# RRM domain-containing protein (VIT_07s0005g03980), Vitis vinifera

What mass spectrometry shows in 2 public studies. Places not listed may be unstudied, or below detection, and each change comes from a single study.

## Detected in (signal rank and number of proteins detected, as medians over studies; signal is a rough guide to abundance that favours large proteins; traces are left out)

leaf petiole (Vitis vinifera with Grapevine red blotch virus) | #650 of 4000 (1 study)
leaf petiole | #680 of 3900 (1 study)
leaf | #780 of 2300 (1 study)
berry mesocarp | #770 of 1400 (1 study)
leaf (Vitis vinifera with Grapevine red blotch virus) | #1200 of 2400 (1 study)
young leaf (Vitis vinifera with Grapevine red blotch virus) | #1600 of 2400 (1 study)

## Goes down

veraison vs pre-veraison, in berry mesocarp of Niagara Rosada grapevine: 2.7x (n=3)
post-veraison vs pre-veraison, in berry mesocarp of Niagara Rosada grapevine: 3.2x (n=3)